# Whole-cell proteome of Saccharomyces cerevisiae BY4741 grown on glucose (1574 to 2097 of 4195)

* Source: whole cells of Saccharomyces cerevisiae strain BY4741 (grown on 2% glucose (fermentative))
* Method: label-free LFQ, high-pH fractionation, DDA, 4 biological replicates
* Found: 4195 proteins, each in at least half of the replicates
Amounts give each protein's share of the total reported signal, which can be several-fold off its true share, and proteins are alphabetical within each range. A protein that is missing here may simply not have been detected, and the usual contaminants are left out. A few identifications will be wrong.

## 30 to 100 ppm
ABZ1; ADH5; ADR1; AFG3; AGE2; AIM10; AIM18; AIM19; AIM3; AKL1.
ALG2; ALG9; ALY1; APL2; APL4; APL6; APM1; APS1; APS3; ARA2.
ARP4; ARP5; ARP9; ASF1; ATG3; ATG4; ATG8; ATP10; ATP12; AVL9.
BAP2; BAR1; BBP1; BPL1; BRR2; BUR6; BZZ1; CAB1; CAB3; CAB4.
CAF20; CBC2; CBP3; CBP4; CDC34; CDC53; CEG1; CEM1; CET1; CEX1.
CIT2; CKA1; CKB2; CKS1; CLP1; CMP2; COA1; COA3; COA6; COQ1.
COY1; CPR2; CPR7; CRG1; CRH1; CSC1; CTR86; CTR9; CUE1; CUL3.
CWH43; CYB5; CYC3; CYM1; DAD3; DBP1; DBP10; DCR2; DET1; DIC1.
DIG1; DIS3; DMA2; DPB4; DRE2; DRS2; DSE4; EBP2; ECM16; ECM29.
ECM31; ECM38; EDC3; EFR3; ELF1; ELO1; ELO3; ELP4; EMC5; EMP46.
END3; ENT1; ENT5; ENV7; ERG11; ERG2; ERG27; ERG28; ERG4; ERP2.
ERV1; FAT1; FBP26; FCP1; FCY1; FET5; FMN1; FMP32; FMS1; FOL3.
FSF1; FUB1; FUN14; GAC1; GAT1; GCD10; GCD14; GCD2; GCD6; GCN3.
GDE1; GID7; GID8; GIM4; GIS1; GLY1; GPA1; GPT2; GRH1; GRX7.
GTT2; GUP1; GYL1; GYP1; GYP7; HAT2; HEM14; HEM4; HER1; HGH1.
HMG2; HOS4; HPA3; HRB1; HSP150; HSV2; HXT4; HXT7; IES6; IGO2.
IMG1; IMP2'; IMP4; INM2; IRR1; ISC1; ISW1; ITC1; JEM1; JIP4.
KAP120; KAP122; KEL1; KOG1; KRI1; KTR3; KTR4; LAS17; LCB2; LCL2.
LEC1; LEU9; LRP1; LSG1; LSM2; LTP1; LTV1; MAE1; MAK11; MAM3.
MAS1; MCM2; MCT1; MCX1; MDL2; MDN1; MEC1; MED8; MET12; MGM1.
MGR2; MHR1; MIA40; MIC12; MIC27; MIX23; MLP1; MNN11; MPD1; MPD2.
MPE1; MPS3; MRD1; MRN1; MRP1; MRP13; MRP4; MRP51; MRP7; MRPL1.
MRPL10; MRPL13; MRPL15; MRPL24; MRPL3; MRPL37; MRPL39; MRPL40; MRPL7; MRPL8.
MRPS17; MRPS18; MSC3; MSC6; MSD1; MSN5; MTR3; MUK1; NAM7; NAS2.
NCA2; NCB2; NCR1; NET1; NGR1; NMA1; NMA2; NOG1; NOP12; NOP15.
NOT5; NPL6; NPR2; NSG2; NTA1; NUP100; NUP120; NUP133; NUP145; NUP157.
NUP49; NUP53; NUP60; NUP82; NUP84; OPI1; ORM1; OST1; OST3; OTU1.
OXA1; PAC10; PAF1; PAM1; PAN3; PAN6; PAP1; PBA1; PBP1; PBP4.
PCC1; PCK1; PDC2; PDE1; PDR17; PEX14; PFF1; PHO8; PKC1; PKH1.
PKP1; PLB3; PMU1; PNP1; PNS1; POL5; POM152; PPH21; PPT1; PRI1.
PRP28; PRP5; PRP6; PRR1; PSG1; PSK1; PUF4; PUS4; PXP1; QCR6.
RAD2; RAD7; RAT1; RAX2; RCF2; REX2; RFC1; RFC4; RHO5; RIA1.
RIM11; RIM2; RIO2; RKI1; RML2; RMT2; ROD1; ROT2; RPA12; RPB11.
RPB3; RPB9; RPC19; RPC82; RPD3; RPF2; RPL15B; RPP1; RPS0A; RRD1.
RRF1; RRP12; RRP3; RRP42; RRP43; RRP45; RRP9; RSA3; RSC3; RSC4.
RSC9; RSM24; RSM26; RSM27; RSM7; RSN1; RTF1; RTG1; RTS1; RTT10.
SAF1; SAM50; SAP155; SAP190; SAS10; SBH2; SCH9; SCO1; SCW10; SCW11.
SDH4; SDO1; SEC2; SEC6; SEC72; SED4; SER2; SET5; SGF73; SGV1.
SHE10; SHE4; SIL1; SIM1; SIS2; SIT4; SKI2; SKI3; SKY1; SLF1.
SLH1; SLM4; SLO1; SLY1; SMM1; SMX2; SNX3; SNX4; SNZ2/SNZ3; SPC110.
SPC2; SPE2; SPT8; SRB8; SRO7; SRP14; SRY1; SSF1; SSO1; STE50.
STF1; STH1; STT4; STU2; STV1; SUB1; SUR2; SWD2; SWI1; SWP1.
SYM1; SYT1; TAF10; TAF12; TAF2; TAF4; TAF5; TAF6; TAH11; TAN1.
TCB2; TCD2; TED1; TFA1; TFB1; TFC7; TFG1; TGL4; THI80; TIM22.
TIM54; TIP41; TMA22; TMN2; TMT1; TOA2; TOM71; TOP2; TPM2; TPO2.
TRL1; TRM5; TRM7; TRM9; TRP4; TRS31; TSR1; TYR1; UBC9; UBP14.
UBP2; UBR1; UBX2; UBX4; UBX5; UFD4; ULP1; URB2; UTP20; UTP6.
UTP7; UTP9; VAR1; VHS2; VHS3; VID22; VID28; VPS17; VPS24; VPS45.
VPS5; VPS74; WHI2; YAP1; YAP3; YBL055C; YBR287W; YCH1; YCL012C; YCR090C.
YDL012C; YDR115W; YDR262W; YDR306C; YDR476C; YGL159W; YGR017W; YGR117C; YGR126W; YGR127W.
YGR266W; YIP4; YJL133C-A; YJR142W; YKL065W-A; YKL069W; YKL091C; YKL107W; YLH47; YLR361C-A.
YNL035C; YNL108C; YNL115C; YNL193W; YNL195C; YOR389W/YPL277C; YPI1; YPK1; YPL067C; YPR089W.
YPT31; YSC84; YTA12; YTA7.